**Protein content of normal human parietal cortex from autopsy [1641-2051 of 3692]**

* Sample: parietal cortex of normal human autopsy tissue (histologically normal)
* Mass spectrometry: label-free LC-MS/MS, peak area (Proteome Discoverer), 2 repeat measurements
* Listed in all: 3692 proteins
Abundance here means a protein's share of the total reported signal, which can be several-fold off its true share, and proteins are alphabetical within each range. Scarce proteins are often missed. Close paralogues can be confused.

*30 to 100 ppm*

* AASDHPPT
* ABR
* ACSM3
* AGK
* ARHGDIB
* ARHGEF2
* ATP6V0A4
* C11orf54
* CCAR2
* COASY
* COX20
* DBNL
* DCLK2
* DNAJA1
* DYNLRB1
* EIF3J
* EIF6
* FGA
* FIBP
* FMNL3
* GMPPA
* GNG12
* GUK1
* HMGA1
* IARS2
* ITSN1
* LZTFL1
* MCCC2
* NAE1
* NCKIPSD
* NDUFAF4
* NDUFB2
* OXSR1
* PLXNA2
* PNPLA6
* PSMB4
* PSMB5
* PTBP1
* PTK2B
* RMND1
* RPL15
* RPS18
* RPS21
* RPS4Y1
* RUNX2
* RUVBL1
* SCP2
* SHANK3
* SLC32A1
* SND1
* TARDBP
* TIMM44
* TMEM43
* TNPO1
* TXNDC17
* TXNDC5
* VPS16
* WIPI2

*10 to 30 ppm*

* ABHD12
* ACADM
* ACBD7
* ADSS2
* AFG2A
* AIMP2
* AKR1C1
* AKR1C2
* AKR7A3
* AMPD2
* ANK1
* ANKMY2
* ANKS1B
* ANP32A
* AP3M1
* APEX1
* APLP1
* APOL2
* AQP1
* ARCN1
* ARL2
* ARMC10
* ATAT1
* ATG3
* ATG4B
* ATG7
* ATL2
* ATP5IF1
* ATP6AP2
* ATP6V0A2
* ATPAF1
* BCAP29
* BCKDHA
* BCR
* BIN2
* BOLA2
* BRSK2
* C11orf68
* C1QB
* C1QBP
* C2CD2L
* CALML3
* CAMK1
* CAMK4
* CAMKK1
* CAPG
* CARNS1
* CASK
* CASTOR2
* CCDC43
* CCDC6
* CDC42EP4
* CHMP4B
* CHN1
* CLPTM1
* CMAS
* COA6
* COMMD4
* COMT
* COPA
* COPB1
* COPS2
* COPS5
* COPS8
* CORO7
* CPT1A
* CRK
* CUL1
* CUL3
* DAZAP1
* DDAH2
* DEFA3
* DGKB
* DGLUCY
* DHRS7
* DIAPH1
* DIP2C
* DMD
* DMTN
* DNAJB1
* DPP10
* DPP3
* DRG1
* DTNB
* DUT
* DYNC1I2
* EFR3B
* EGFR
* EHD2
* EIF3A
* EIF3C
* EIF3G
* EIF3K
* EIF4G2
* EIPR1
* ELAVL1
* ELOB
* EMD
* EPHA4
* ERC2
* ERLEC1
* ERO1A
* ESYT2
* F3
* FAM114A2
* FAM98B
* FARP1
* FDXR
* FGR
* FHIT
* FSD1
* FUBP1
* FUNDC2
* G3BP2
* GABARAPL1
* GABRA1
* GAD1
* GATM
* GCLC
* GCLM
* GDPD1
* GFER
* GGH
* GLRX5
* GLTP
* GRIPAP1
* GRK2
* GSTM1
* GSTM4
* GUCY1A2
* H1-10
* HDHD3
* HIBCH
* HMGCL
* HNRNPLL
* HSD17B8
* HSPA13
* HUWE1
* HYCC2
* IPO7
* IQGAP1
* IQSEC3
* IST1
* ITFG1
* ITGAV
* ITGB1
* ITPA
* ITPR2
* ITPR3
* JPT1
* KCNA6
* KCNAB1
* KCNJ10
* KIAA1217
* KLC2
* KPNA1
* KPNA6
* LCMT1
* LGALS3
* LINGO1
* LMNB1
* LRP1
* LRRC8A
* LSM3
* LYPLA1
* MAPK12
* MAPK14
* MAPK8
* MAPK8IP3
* MARS1
* MBNL1
* MCCC1
* MCU
* MECR
* MFN1
* MLEC
* MMAB
* MPDU1
* MPP1
* MPST
* MRPL12
* MTARC2
* MTCH1
* MTMR1
* MTX3
* MVP
* MYLK2
* MYLK3
* MYO18A
* NANS
* NAP1L5
* NCS1
* NDRG1
* NISCH
* NIT1
* NME3
* NOL3
* NOVA1
* NOVA2
* NRN1
* NT5C2
* NUDC
* NUDCD3
* OAT
* OGA
* OGT
* ORM2
* PA2G4
* PACS1
* PACSIN2
* PCDH1
* PDE12
* PDE1A
* PDE1C
* PDK2
* PEPD
* PEX14
* PEX5L
* PFDN5
* PGM2
* PGRMC2
* PHAF1
* PIK3R1
* PITHD1
* PLCD1
* PLCD3
* PLCL1
* PLIN3
* PLXNB1
* POR
* PPFIA3
* PPFIA4
* PPM1A
* PPM1H
* PPOX
* PPP1R9B
* PRKAA1
* PRKCE
* PRKCSH
* PRRT3
* PRXL2B
* PSMA3
* PSMA6
* PSMB2
* PSMC3
* PSMC4
* PSMD12
* PSMD13
* PSMD6
* PSPH
* PTK2
* PTMS
* PTPRA
* PTPRD
* PTPRF
* PTRH2
* QKI
* RAB27B
* RAB3GAP2
* RANBP6
* RANGAP1
* RAPGEF6
* RBBP4
* RBBP7
* RBFOX1
* RBMXL2
* RDH11
* RELCH
* RETREG2
* RPL11
* RPL17
* RPL9
* RPN2
* RPS6KA2
* RPS6KB1
* RPS6KB2
* RRAS
* RRAS2
* S100A11
* S100A13
* SART3
* SBDS
* SCARB2
* SCFD1
* SCN4A
* SCN9A
* SDR39U1
* SEC24C
* SF3B3
* SH3GLB1
* SH3KBP1
* SIRT3
* SIRT5
* SLC14A1
* SLC30A9
* SLC8A2
* SMAP2
* SNRPC
* SNX1
* SNX2
* SNX27
* SNX9
* SPAG9
* SRM
* SSBP1
* STAT1
* STK24
* STXBP3
* SURF4
* TACC2
* TAF15
* TBC1D4
* TCEAL5
* TECR
* TIMM29
* TIPRL
* TKFC
* TMEM11
* TMEM167A
* TOM1L2
* TPP2
* TRAPPC6B
* TRIM28
* TRIM3
* TSN
* TSPOAP1
* TST
* TTLL12
* TWF1
* TXNRD2
* U2AF2
* UBAP2L
* UBE4A
* UBXN1
* UFC1
* UGGT1
* UPF1
* USP13
* USP46
* VAT1L
* VBP1
* VPS11
* VPS4B
* VPS53
* WASHC4
* WASL
* WDR33
* WDR37
* WNK2
* XPO7
* XPOT
* YKT6
* ZFYVE21